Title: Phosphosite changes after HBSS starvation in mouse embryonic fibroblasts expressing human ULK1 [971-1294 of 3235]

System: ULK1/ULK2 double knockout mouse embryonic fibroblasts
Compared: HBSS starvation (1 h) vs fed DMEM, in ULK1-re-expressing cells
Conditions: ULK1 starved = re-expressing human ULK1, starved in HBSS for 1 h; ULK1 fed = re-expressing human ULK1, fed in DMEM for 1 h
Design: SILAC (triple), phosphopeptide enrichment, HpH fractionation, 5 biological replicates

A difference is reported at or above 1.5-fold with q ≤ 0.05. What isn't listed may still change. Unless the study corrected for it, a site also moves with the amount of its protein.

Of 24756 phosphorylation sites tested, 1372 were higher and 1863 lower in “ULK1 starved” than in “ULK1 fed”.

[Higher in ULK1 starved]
Zzef1 S2407 [Q5SSH7] | 2×, 5/5 agree, q=0.03
Phgdh S326 [Q61753] | 2×, 5/5 agree, q=0.02
Map1b S1621 [P14873] | 2×, 5/5 agree, q=0.01
Ldb3 T119 [Q9JKS4] | 2×, 5/5 agree, q=0.04
Flna S860 [Q8BTM8] | 2×, 3/3 agree, q=0.03
Arhgap21 S472 [Q6DFV3] | 2×, 5/5 agree, q=0.007
Calcoco1 S208 [Q8CGU1] | 2×, 5/5 agree, q=0.008
Tcof1 T104 [O08784] | 2×, 4/4 agree, q=0.01
Srrm2 S1376 [Q8BTI8] | 2×, 5/5 agree, q=0.03
Znf106 S876 [O88466] | 2×, 5/5 agree, q=0.01
Flna S2284 [Q8BTM8] | 2×, 5/5 agree, q=0.01
Chd4 S1301 [Q6PDQ2] | 1.9×, 5/5 agree, q=0.01
Rnf185 T106 [Q91YT2] | 1.9×, 5/5 agree, q=0.01
Rfx7 S1165 [F8VPJ6] | 1.9×, 4/4 agree, q=0.02
Epb41l1 S461 [Q9Z2H5] | 1.9×, 4/4 agree, q=0.04
Zbtb37 S197 [Q8C3U9] | 1.9×, 4/4 agree, q=0.01
Myadm S16 [O35682] | 1.9×, 3/3 agree, q=0.02
Ogfr S554 [Q99PG2] | 1.9×, 5/5 agree, q=0.02
Tiam1 S726 [Q60610] | 1.9×, 5/5 agree, q=0.01
Hck S34 [P08103] | 1.9×, 5/5 agree, q=0.02
Uckl1 S56 [Q91YL3] | 1.9×, 5/5 agree, q=0.01
Cers5 S81 [Q9D6K9] | 1.9×, 4/4 agree, q=0.02
Rasa4 S587 [Q6PFQ7] | 1.9×, 5/5 agree, q=0.05
Tsc22d4 S216 [Q9EQN3] | 1.9×, 3/3 agree, q=0.03
Map1a T1156 [Q9QYR6] | 1.9×, 4/4 agree, q=0.02
Aldh18a1 S431 [Q9Z110] | 1.9×, 3/3 agree, q=0.03
Gmip S436 [Q6PGG2] | 1.9×, 5/5 agree, q=0.01
Q80WR5 S100 – UPF0688 protein C1orf174 homolog | 1.9×, 5/5 agree, q=0.02
Gpbp1l1 T353 [Q6NZP2] | 1.9×, 5/5 agree, q=0.01
Palld S639 [Q9ET54] | 1.9×, 5/5 agree, q=0.02
Tepsin T305 [Q3U3N6] | 1.9×, 4/4 agree, q=0.02
Mpzl1 Y264 [Q3TEW6] | 1.9×, 5/5 agree, q=0.04
Fam83h T1138 [Q148V8] | 1.9×, 5/5 agree, q=0.009
Tlk2 S108 [O55047] | 1.9×, 5/5 agree, q=0.05
Zfc3h1 S808 [B2RT41] | 1.9×, 5/5 agree, q=0.01
Rims2 S522 [Q9EQZ7] | 1.9×, 3/3 agree, q=0.04
Cnnm4 S766 [Q69ZF7] | 1.9×, 5/5 agree, q=0.04
Prune2 S1022 [Q52KR3] | 1.9×, 4/4 agree, q=0.02
Cdk18 S111 [Q04899] | 1.9×, 5/5 agree, q=0.007
Pdlim7 S217 [Q3TJD7] | 1.9×, 4/4 agree, q=0.03
Uhrf1 S289 [Q8VDF2] | 1.9×, 5/5 agree, q=0.007
Fbxw11 S65 [Q5SRY7] | 1.9×, 4/4 agree, q=0.02
Cux1 S1332 [P53564] | 1.9×, 4/4 agree, q=0.01
Tm9sf2 S337 [P58021] | 1.9×, 3/3 agree, q=0.04
Klc2 S505 [O88448] | 1.9×, 5/5 agree, q=0.01
Klc2 S575 [O88448] | 1.9×, 5/5 agree, q=0.006
Arfgef1 S1563 [G3X9K3] | 1.9×, 5/5 agree, q=0.01
Mid1ip1 S110 [Q9CQ20] | 1.9×, 4/4 agree, q=0.04
Cdc23 S578 [Q8BGZ4] | 1.9×, 4/4 agree, q=0.03
Gfm1 S92 [Q8K0D5] | 1.9×, 4/4 agree, q=0.02
Arhgef28 S512 [P97433] | 1.9×, 4/4 agree, q=0.01
Map1a S1159 [Q9QYR6] | 1.9×, 5/5 agree, q=0.009
Chchd1 S100 [Q9CQA6] | 1.9×, 5/5 agree, q=0.009
Smarca4 S610 [Q3TKT4] | 1.9×, 5/5 agree, q=0.01
Dph2 S188 [Q9CR25] | 1.9×, 5/5 agree, q=0.009
Mettl3 S50 [Q8C3P7] | 1.9×, 5/5 agree, q=0.01
Heatr6 S673 [Q6P1G0] | 1.9×, 4/4 agree, q=0.02
Sap30bp S77 [Q02614] | 1.9×, 3/3 agree, q=0.04
Tmem209 S98 [Q8BRG8] | 1.9×, 4/4 agree, q=0.02
Smarcc2 S302 [Q6PDG5] | 1.9×, 5/5 agree, q=0.01
Ptpn12 T519 [P35831] | 1.9×, 5/5 agree, q=0.01
Arhgef2 S939 [Q60875] | 1.9×, 4/4 agree, q=0.04
Gm8730 Y24 [E9Q070] | 1.9×, 4/4 agree, q=0.04
Hsp90ab1 S462 [P11499] | 1.9×, 5/5 agree, q=0.01
Hps5 S662 [P59438] | 1.9×, 4/4 agree, q=0.01
Mprip S485 [P97434] | 1.9×, 5/5 agree, q=0.009
Spag5 S229 [Q7TME2] | 1.9×, 5/5 agree, q=0.01
Flna S2510 [Q8BTM8] | 1.9×, 5/5 agree, q=0.01
Myh9 S1714 [Q8VDD5] | 1.9×, 4/4 agree, q=0.02
Filip1l S1033 [Q6P6L0] | 1.9×, 5/5 agree, q=0.02
Atxn2 S741 [O70305] | 1.9×, 5/5 agree, q=0.008
Hectd1 S1549 [Q69ZR2] | 1.9×, 4/4 agree, q=0.02
Zfp362 S408 [B1ASA5] | 1.9×, 5/5 agree, q=0.01
Cgnl1 S298 [Q6AW69] | 1.9×, 5/5 agree, q=0.02
Arhgef2 S940 [Q60875] | 1.9×, 5/5 agree, q=0.02
Uri1 S241 [Q3TLD5] | 1.9×, 5/5 agree, q=0.01
Cdk5rap2 S196 [Q8K389] | 1.9×, 3/3 agree, q=0.03
Syap1 S42 [Q9D5V6] | 1.9×, 5/5 agree, q=0.01
Zc3hc1 T332 [Q80YV2] | 1.9×, 5/5 agree, q=0.01
Prune2 S878 [Q52KR3] | 1.9×, 5/5 agree, q=0.01
Kif1b S1057 [Q60575] | 1.9×, 5/5 agree, q=0.01
Cnot2 S242 [Q8C5L3] | 1.9×, 4/5 agree, q=0.05
Gtf3c3 S363 [Q3TMP1] | 1.9×, 4/4 agree, q=0.02
Prrc2c S1222 [Q3TLH4] | 1.9×, 5/5 agree, q=0.01
Smcr8 S497 [Q3UMB5] | 1.9×, 5/5 agree, q=0.02
Brd7 S279 [O88665] | 1.9×, 4/5 agree, q=0.05
Nmd3 T470 [Q99L48] | 1.9×, 4/4 agree, q=0.02
Rapgef1 S386 [Q3UHC1] | 1.9×, 5/5 agree, q=0.02
Cit S2021 [P49025] | 1.9×, 5/5 agree, q=0.008
Rapgef1 S390 [Q3UHC1] | 1.9×, 3/3 agree, q=0.04
Septin8 S20 [Q8CHH9] | 1.9×, 3/3 agree, q=0.04
Sap130 S439 [Q8BIH0] | 1.9×, 5/5 agree, q=0.04
Atf7ip S511 [Q7TT18] | 1.9×, 5/5 agree, q=0.02
Arhgap1 S35 [Q5FWK3] | 1.9×, 5/5 agree, q=0.01
Esyt1 S951 [Q3U7R1] | 1.9×, 5/5 agree, q=0.01
Zfpm2 S472 [Q8CCH7] | 1.9×, 4/4 agree, q=0.02
Map4 S866 [P27546] | 1.9×, 4/4 agree, q=0.04
Nasp T479 [Q99MD9] | 1.9×, 3/3 agree, q=0.04
Yap1 S112 [P46938] | 1.9×, 5/5 agree, q=0.006
Mki67 S523 [E9PVX6] | 1.9×, 5/5 agree, q=0.008
Wnk1 S2260 [P83741] | 1.9×, 3/3 agree, q=0.03
Baiap2 S455 [Q8BKX1] | 1.9×, 5/5 agree, q=0.01
Wnk1 S165 [P83741] | 1.9×, 5/5 agree, q=0.03
Topbp1 S890 [Q6ZQF0] | 1.9×, 5/5 agree, q=0.01
Trps1 S1062 [Q925H1] | 1.9×, 4/4 agree, q=0.02
Pnpla6 S338 [Q3TRM4] | 1.9×, 5/5 agree, q=0.01
Tmpo S155 [Q61033] | 1.9×, 5/5 agree, q=0.02
Sh2b3 S102 [O09039] | 1.9×, 5/5 agree, q=0.04
Dnmt3b S116 [O88509] | 1.9×, 4/4 agree, q=0.02
Map1a S908 [Q9QYR6] | 1.9×, 5/5 agree, q=0.02
Cpsf6 S153 [Q6NVF9] | 1.9×, 4/4 agree, q=0.02
Rai1 S830 [Q61818] | 1.9×, 3/3 agree, q=0.04
F11r S285 [O88792] | 1.9×, 5/5 agree, q=0.02
Erc1 S191 [Q99MI1] | 1.9×, 5/5 agree, q=0.01
Fam83h S1097 [Q148V8] | 1.9×, 5/5 agree, q=0.008
Septin11 S9 [Q8C1B7] | 1.9×, 5/5 agree, q=0.007
Pop1 S784 [Q8K205] | 1.9×, 5/5 agree, q=0.02
Eif4e S24 [P63073] | 1.8×, 5/5 agree, q=0.02
Micall2 S657 [Q3TN34] | 1.8×, 3/3 agree, q=0.03
Atad3a S320 [Q925I1] | 1.8×, 5/5 agree, q=0.02
Eef2 T435 [P58252] | 1.8×, 5/5 agree, q=0.01
Rb1cc1 S666 [Q9ESK9] | 1.8×, 4/4 agree, q=0.03
Basp1 S128 [Q91XV3] | 1.8×, 4/4 agree, q=0.01
Plekhg3 S502 [Q4VAC9] | 1.8×, 5/5 agree, q=0.01
Arhgef2 S955 [Q60875] | 1.8×, 5/5 agree, q=0.01
Apobec3 S66 [Q99J72] | 1.8×, 4/4 agree, q=0.02
Fyn S21 [P39688] | 1.8×, 5/5 agree, q=0.04
Traf1 S63 [P39428] | 1.8×, 5/5 agree, q=0.009
Nsun2 S592 [Q1HFZ0] | 1.8×, 5/5 agree, q=0.04
Ybx3 S52 [Q9JKB3] | 1.8×, 5/5 agree, q=0.01
Magi3 S598 [Q9EQJ9] | 1.8×, 4/4 agree, q=0.02
Cdk16 S110 [Q04735] | 1.8×, 5/5 agree, q=0.03
Uba1 S835 [Q02053] | 1.8×, 5/5 agree, q=0.01
Nup214 S930 [Q80U93] | 1.8×, 5/5 agree, q=0.01
Pcnx3 S127 [Q8VI59] | 1.8×, 5/5 agree, q=0.02
Cit S1999 [P49025] | 1.8×, 5/5 agree, q=0.009
Cnp S4 [P16330] | 1.8×, 5/5 agree, q=0.01
Msi1 S191 [Q61474] | 1.8×, 5/5 agree, q=0.009
Kif20b S302 [Q80WE4] | 1.8×, 5/5 agree, q=0.008
Fnip1 S296 [Q68FD7] | 1.8×, 4/4 agree, q=0.03
Kif2c S19 [Q922S8] | 1.8×, 4/4 agree, q=0.02
Parva S8 [Q9EPC1] | 1.8×, 5/5 agree, q=0.02
Srpra S296 [Q9DBG7] | 1.8×, 4/4 agree, q=0.02
Nfrkb S493 [Q6PIJ4] | 1.8×, 5/5 agree, q=0.02
Map1b S1384 [P14873] | 1.8×, 5/5 agree, q=0.02
Arhgef10 S1276 [Q8C033] | 1.8×, 4/4 agree, q=0.02
Adgrl1 S1123 [Q80TR1] | 1.8×, 3/3 agree, q=0.03
Rfxap S139 [Q8VCG9] | 1.8×, 3/3 agree, q=0.05
Katnb1 S360 [Q8BG40] | 1.8×, 4/4 agree, q=0.04
Ociad1 S108 [Q9CRD0] | 1.8×, 5/5 agree, q=0.03
Map1b S2094 [P14873] | 1.8×, 5/5 agree, q=0.02
Prkce S337 [P16054] | 1.8×, 5/5 agree, q=0.01
Irf2bpl S638 [Q8K3X4] | 1.8×, 5/5 agree, q=0.02
Anxa3 S19 [O35639] | 1.8×, 5/5 agree, q=0.01
Tns1 S574 [E9Q0S6] | 1.8×, 3/3 agree, q=0.03
Arhgef1 S775 [Q61210] | 1.8×, 5/5 agree, q=0.02
Usp16 S531 [Q99LG0] | 1.8×, 5/5 agree, q=0.01
Neurl4 S904 [Q5NCX5] | 1.8×, 5/5 agree, q=0.01
Ercc6l S14 [Q8BHK9] | 1.8×, 3/3 agree, q=0.04
Vps13c S736 [Q8BX70] | 1.8×, 5/5 agree, q=0.02
Arpc5l S64 [Q9D898] | 1.8×, 5/5 agree, q=0.009
Eef2 S502 [P58252] | 1.8×, 5/5 agree, q=0.01

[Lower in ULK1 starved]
Ctnna1 S655 [P26231] | 2.6×, 5/5 agree, q=0.02
Fam76b S227 [Q80XP8] | 2.6×, 4/4 agree, q=0.01
Phip S1315 [Q8VDD9] | 2.6×, 5/5 agree, q=0.01
Gm28043 S157 [E0CXC2] | 2.5×, 5/5 agree, q=0.01
Ahr T439 [P30561] | 2.5×, 3/3 agree, q=0.05
Atxn2l S388 [Q7TQH0] | 2.5×, 4/4 agree, q=0.04
Pawr T53 [Q925B0] | 2.5×, 3/3 agree, q=0.03
Arhgef7 S682 [Q9ES28] | 2.5×, 4/4 agree, q=0.02
Jund S100 [P15066] | 2.5×, 5/5 agree, q=0.006
Spp1 S61 [P10923] | 2.5×, 5/5 agree, q=0.04
Trim3 S455 [Q9R1R2] | 2.5×, 3/3 agree, q=0.04
Mier1 S483 [Q5UAK0] | 2.5×, 3/3 agree, q=0.02
Srrm1 S838 [Q52KI8] | 2.5×, 5/5 agree, q=0.01
Tcof1 T324 [O08784] | 2.5×, 5/5 agree, q=0.01
Plec S4413 [Q9QXS1] | 2.5×, 3/3 agree, q=0.04
Ppp1r12c S411 [Q3UMT1] | 2.5×, 5/5 agree, q=0.02
Bcl9 T866 [Q9D219] | 2.5×, 4/4 agree, q=0.01
Tom1 S462 [O88746] | 2.5×, 4/5 agree, q=0.04
Scaf11 S1452 [E9PZM7] | 2.5×, 4/4 agree, q=0.01
Map2k7 S76 [Q8CE90] | 2.5×, 3/3 agree, q=0.02
Cys1 S95 [Q8R4T1] | 2.5×, 5/5 agree, q=0.008
Cend1 S90 [Q9JKC6] | 2.5×, 5/5 agree, q=0.01
Prrc2a S764 [Q7TSC1] | 2.5×, 4/4 agree, q=0.01
Zfyve16 S927 [Q80U44] | 2.5×, 5/5 agree, q=0.01
Srcap T583 [A0A087WQ44] | 2.5×, 5/5 agree, q=0.01
Myo10 S1887 [F8VQB6] | 2.5×, 5/5 agree, q=0.03
Znf503 S107 [Q7TMA2] | 2.5×, 5/5 agree, q=0.01
Mybl2 T542 [P48972] | 2.5×, 4/4 agree, q=0.02
Stmn1 S63 [P54227] | 2.5×, 5/5 agree, q=0.01
Senp7 S47 [Q8BUH8] | 2.5×, 5/5 agree, q=0.01
Exo1 T815 [Q9QZ11] | 2.5×, 5/5 agree, q=0.01
Arhgap22 S397 [Q8BL80] | 2.5×, 5/5 agree, q=0.01
Sipa1l3 S1129 [G3X9J0] | 2.5×, 4/4 agree, q=0.01
Spp1 S291 [P10923] | 2.5×, 4/4 agree, q=0.03
Ubap2l S436 [Q80X50] | 2.5×, 5/5 agree, q=0.01
Sox5 S439 [P35710] | 2.5×, 5/5 agree, q=0.01
Ugdh T474 [O70475] | 2.5×, 5/5 agree, q=0.007
Sfmbt2 S497 [Q5DTW2] | 2.5×, 4/4 agree, q=0.02
Pex14 S252 [Q9R0A0] | 2.5×, 5/5 agree, q=0.02
Jund S90 [P15066] | 2.5×, 5/5 agree, q=0.01
Mycbp2 S2943 [Q7TPH6] | 2.5×, 5/5 agree, q=0.005
Tanc2 S1449 [A2A690] | 2.5×, 4/4 agree, q=0.02
Limch1 S523 [Q3UH68] | 2.5×, 3/3 agree, q=0.04
Pxn S302 [Q8VI36] | 2.5×, 4/4 agree, q=0.04
Pakap S936 [O54931] | 2.5×, 5/5 agree, q=0.02
Mepce S126 [Q8K3A9] | 2.5×, 5/5 agree, q=0.03
Kiaa1671 S179 [Q8BRV5] | 2.5×, 4/4 agree, q=0.02
Dab2 S727 [P98078] | 2.5×, 5/5 agree, q=0.02
Cttnbp2nl S559 [Q99LJ0] | 2.5×, 5/5 agree, q=0.006
Luzp1 S840 [Q8R4U7] | 2.5×, 5/5 agree, q=0.01
Arid5b S958 [Q8BM75] | 2.5×, 5/5 agree, q=0.008
Pnn S700 [O35691] | 2.5×, 5/5 agree, q=0.007
Ctnna1 T654 [P26231] | 2.5×, 5/5 agree, q=0.03
Peak1 Y632 [Q69Z38] | 2.5×, 3/3 agree, q=0.02
Rai14 S449 [Q9EP71] | 2.5×, 4/4 agree, q=0.03
H3c2 S29 [P84228] | 2.5×, 5/5 agree, q=0.03
Svil S1077 [Q8K4L3] | 2.5×, 5/5 agree, q=0.009
Zc3h4 S1276 [Q6ZPZ3] | 2.5×, 5/5 agree, q=0.01
Osr1 S157 [Q9WVG7] | 2.4×, 4/4 agree, q=0.02
Ank3 S1883 [G5E8K5] | 2.4×, 4/4 agree, q=0.01
Chd4 T1533 [Q6PDQ2] | 2.4×, 5/5 agree, q=0.01
Srgap3 S895 [Q812A2] | 2.4×, 4/4 agree, q=0.01
Vars1 S436 [Q9Z1Q9] | 2.4×, 3/3 agree, q=0.03
Pom121 S367 [Q8K3Z9] | 2.4×, 4/4 agree, q=0.02
Tanc2 S1981 [A2A690] | 2.4×, 5/5 agree, q=0.02
Eif4b T412 [Q8BGD9] | 2.4×, 3/3 agree, q=0.03
Foxk2 S526 [Q3UCQ1] | 2.4×, 5/5 agree, q=0.008
Rictor S1176 [Q6QI06] | 2.4×, 5/5 agree, q=0.01
Rbm10 S845 [Q99KG3] | 2.4×, 3/3 agree, q=0.03
Gtse1 S68 [Q8R080] | 2.4×, 5/5 agree, q=0.03
Nup35 S100 [Q8R4R6] | 2.4×, 4/5 agree, q=0.05
Mycbp2 S3577 [Q7TPH6] | 2.4×, 5/5 agree, q=0.007
Zc3h7b S342 [F8VPP8] | 2.4×, 3/3 agree, q=0.02
Eif4b S422 [Q8BGD9] | 2.4×, 5/5 agree, q=0.007
Aff3 S782 [P51827] | 2.4×, 5/5 agree, q=0.01
Pphln1 S124 [Q8K2H1] | 2.4×, 5/5 agree, q=0.01
Slc7a2 S24 [P18581] | 2.4×, 5/5 agree, q=0.02
Fgfr3 S402 [Q61851] | 2.4×, 5/5 agree, q=0.006
Foxp1 S653 [P58462] | 2.4×, 4/5 agree, q=0.04
Atrx T1172 [Q61687] | 2.4×, 5/5 agree, q=0.01
Lad1 S62 [P57016] | 2.4×, 3/3 agree, q=0.05
Rap1gap2 S488 [Q5SVL6] | 2.4×, 4/4 agree, q=0.01
Dcaf1 S978 [Q80TR8] | 2.4×, 4/4 agree, q=0.02
Ncl T121 [P09405] | 2.4×, 4/5 agree, q=0.04
Setd2 S1962 [E9Q5F9] | 2.4×, 3/3 agree, q=0.03
Esco1 S202 [Q69Z69] | 2.4×, 5/5 agree, q=0.01
Erf S534 [P70459] | 2.4×, 4/4 agree, q=0.02
Mybbp1a S6 [Q7TPV4] | 2.4×, 5/5 agree, q=0.008
Clec2l S29 [P0C7M9] | 2.4×, 5/5 agree, q=0.01
Ankle2 S940 [Q6P1H6] | 2.4×, 5/5 agree, q=0.04
Dnmt1 S142 [P13864] | 2.4×, 5/5 agree, q=0.008
Macroh2a2 S173 [Q8CCK0] | 2.4×, 4/4 agree, q=0.01
Nelfa T277 [Q8BG30] | 2.4×, 4/5 agree, q=0.05
Plekhg3 S1136 [Q4VAC9] | 2.4×, 5/5 agree, q=0.008
Srrm2 S1475 [Q8BTI8] | 2.4×, 4/4 agree, q=0.05
Kctd12 S258 [Q6WVG3] | 2.4×, 5/5 agree, q=0.02
Dennd2b S233 [Q924W7] | 2.4×, 5/5 agree, q=0.02
Atad2 S883 [Q8CDM1] | 2.4×, 4/4 agree, q=0.04
L3mbtl3 T609 [Q8BLB7] | 2.4×, 5/5 agree, q=0.01
Brd1 S852 [G5E8P1] | 2.4×, 4/4 agree, q=0.01
Irs2 S590 [P81122] | 2.4×, 5/5 agree, q=0.01
Egfr S1166 [Q01279] | 2.4×, 5/5 agree, q=0.02
Pak1 T212 [O88643] | 2.4×, 5/5 agree, q=0.009
Scaper S184 [F8VQ70] | 2.4×, 5/5 agree, q=0.02
Ahnak S3140 [E9Q616] | 2.4×, 5/5 agree, q=0.02
Srpk2 S487 [O54781] | 2.4×, 4/4 agree, q=0.01
Emsy S173 [Q8BMB0] | 2.4×, 5/5 agree, q=0.02
Dnmt1 S138 [P13864] | 2.4×, 4/4 agree, q=0.02
Rasal2 S950 [E9PW37] | 2.4×, 5/5 agree, q=0.007
Gm20518 S380 [E9Q548] | 2.4×, 5/5 agree, q=0.01
Pdcd11 S165 [Q6NS46] | 2.4×, 5/5 agree, q=0.04
Kif21a S855 [Q9QXL2] | 2.4×, 5/5 agree, q=0.02
Caskin2 S371 [Q8VHK1] | 2.4×, 4/4 agree, q=0.03
Atrx S766 [Q61687] | 2.4×, 5/5 agree, q=0.01
Irs2 S303 [P81122] | 2.4×, 5/5 agree, q=0.01
Naa80 S8 [Q9R123] | 2.3×, 5/5 agree, q=0.01
Fam168b S6 [Q80XQ8] | 2.3×, 5/5 agree, q=0.02
Synm S1502 [Q70IV5] | 2.3×, 5/5 agree, q=0.01
Lin9 T96 [Q8C735] | 2.3×, 5/5 agree, q=0.02
Ncbp1 T21 [Q3UYV9] | 2.3×, 5/5 agree, q=0.01
Pip5k1c T552 [O70161] | 2.3×, 4/4 agree, q=0.02
Dnmt1 S140 [P13864] | 2.3×, 5/5 agree, q=0.01
Kctd12 S178 [Q6WVG3] | 2.3×, 5/5 agree, q=0.01
Foxk1 S229 [P42128] | 2.3×, 5/5 agree, q=0.008
Clmn S358 [Q8C5W0] | 2.3×, 4/4 agree, q=0.01
Pum1 S209 [Q80U78] | 2.3×, 5/5 agree, q=0.007
Tmem214 S51 [Q8BM55] | 2.3×, 4/4 agree, q=0.02
Wac T293 [Q924H7] | 2.3×, 4/4 agree, q=0.02
Tex264 S243 [E9Q137] | 2.3×, 4/5 agree, q=0.04
Gja1 S279 [P23242] | 2.3×, 5/5 agree, q=0.008
Champ1 S425 [Q8K327] | 2.3×, 5/5 agree, q=0.02
Epb41 S94 [P48193] | 2.3×, 4/4 agree, q=0.03
Eepd1 S101 [Q3TGW2] | 2.3×, 4/4 agree, q=0.03
Eps8 S658 [Q08509] | 2.3×, 5/5 agree, q=0.02
Irs1 S336 [P35569] | 2.3×, 3/3 agree, q=0.03
Acad9 S478 [Q8JZN5] | 2.3×, 4/4 agree, q=0.04
Hmox1 S242 [P14901] | 2.3×, 5/5 agree, q=0.02
Irs2 S604 [P81122] | 2.3×, 5/5 agree, q=0.02
Dbn1 T394 [Q9QXS6] | 2.3×, 5/5 agree, q=0.008
Gorasp2 S418 [Q99JX3] | 2.3×, 5/5 agree, q=0.02
Myo18a S164 [Q9JMH9] | 2.3×, 4/4 agree, q=0.02
Wdr46 S41 [Q9Z0H1] | 2.3×, 5/5 agree, q=0.02
Foxk2 T380 [Q3UCQ1] | 2.3×, 5/5 agree, q=0.006
Pawr S47 [Q925B0] | 2.3×, 3/3 agree, q=0.04
Fbxo30 S383 [Q8BJL1] | 2.3×, 5/5 agree, q=0.01
Nsg1 S169 [Q62092] | 2.3×, 5/5 agree, q=0.03
Eif4g1 T212 [Q6NZJ6] | 2.3×, 5/5 agree, q=0.007
Nolc1 T504 [E9Q5C9] | 2.3×, 4/4 agree, q=0.04
Smoc2 S47 [Q8CD91] | 2.3×, 3/3 agree, q=0.04
Adra1b S266 [P97717] | 2.3×, 4/4 agree, q=0.02
Poldip3 S368 [Q8BG81] | 2.3×, 5/5 agree, q=0.006
Specc1l S869 [Q2KN98] | 2.3×, 5/5 agree, q=0.009
Rps6ka3 T365 [P18654] | 2.3×, 5/5 agree, q=0.01
Eif3a S1149 [P23116] | 2.3×, 5/5 agree, q=0.01
Net1 S106 [Q9Z206] | 2.3×, 5/5 agree, q=0.03
Oxr1 S201 [Q4KMM3] | 2.3×, 4/4 agree, q=0.01
Arid5b S688 [Q8BM75] | 2.3×, 5/5 agree, q=0.02
Pds5a T1207 [Q6A026] | 2.3×, 5/5 agree, q=0.01
Maml2 S14 [F6U238] | 2.3×, 5/5 agree, q=0.04
Nolc1 T600 [E9Q5C9] | 2.3×, 4/4 agree, q=0.01
Add2 S594 [Q9QYB8] | 2.3×, 5/5 agree, q=0.02
Dapk2 S349 [Q8VDF3] | 2.3×, 4/4 agree, q=0.02